Phospholipid changes in human RKI1 glioblastoma stem cells persisting through 14 days of CMPD1 (negative mode)

CMPD1 disrupts microtubules and kills most glioblastoma stem cells, but a small population of drug-tolerant persisters survives and can regrow after the drug is withdrawn. The study traced this tolerance to chemotherapy-induced expression of PRDM9, a histone methyltransferase usually regarded as germ-cell specific, which sustains cholesterol synthesis in the persisters. RKI1 patient-derived glioblastoma stem cells were exposed to CMPD1 for two weeks, and the survivors were compared with untreated parent cells. A targeted panel measured phosphatidylethanolamine, phosphatidylserine and phosphatidylinositol species.

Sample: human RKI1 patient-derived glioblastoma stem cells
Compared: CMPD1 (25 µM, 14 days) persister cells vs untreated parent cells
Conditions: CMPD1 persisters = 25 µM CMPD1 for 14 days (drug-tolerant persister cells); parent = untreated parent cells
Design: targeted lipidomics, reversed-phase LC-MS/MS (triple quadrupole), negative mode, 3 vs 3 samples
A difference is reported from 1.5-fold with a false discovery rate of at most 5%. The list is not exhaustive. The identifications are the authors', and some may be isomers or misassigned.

Of 55 compounds compared, 7 were higher and 26 lower in “CMPD1 persisters” than in “parent”.

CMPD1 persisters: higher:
Compound,Fold
PI 18:1/18:2,5.4-fold
PE 18:1/18:2,5.1-fold
PI 18:0_18:1,3.3-fold
PE 18:0_20:0,2.9-fold
PE 18:0_20:1,2.5-fold
PI 18:1_18:1,2.5-fold
PI 18:0_18:0,1.7-fold

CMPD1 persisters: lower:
Name,Fold
PS 32:1,23-fold
PE 16:1_22:6,14-fold
PS 38:6,7.4-fold
PS 36:5,6.3-fold
PE 16:0/22:5,6-fold
PS 40:4,6-fold
PS 34:1,5.7-fold
PE 16:0/22:6,4.9-fold
PS 42:10,4.1-fold
PS 32:0,3.6-fold
PE 16:1_20:4,3-fold
PI 16:0_18:0,3-fold
PS 40:6,3-fold
PS 40:5,2.9-fold
PS 34:2,2.6-fold
PI 18:1_20:4,2.6-fold
PI 16:0_20:4,2.4-fold
PS 40:7,2.4-fold
PE 16:0/20:4,2.3-fold
PS 36:1,2.3-fold
PS 38:5,2.3-fold
PI 16:0_16:1,2.3-fold
PE 16:1_18:1,2.1-fold
PE 16:0/16:1,2-fold
PE 16:0_18:0,1.8-fold
PS 36:4,1.7-fold

Phosphatidylserines fall broadly in the persisters. PE species that pair palmitoyl or palmitoleoyl with a polyunsaturated chain, such as PE 16:1_22:6 and PE 16:0/22:6, also drop. The few increases are mostly PE and PI species built from 18-carbon chains, led by PI 18:1/18:2 and PE 18:1/18:2. The three replicates per group are independent cultures of one patient-derived line.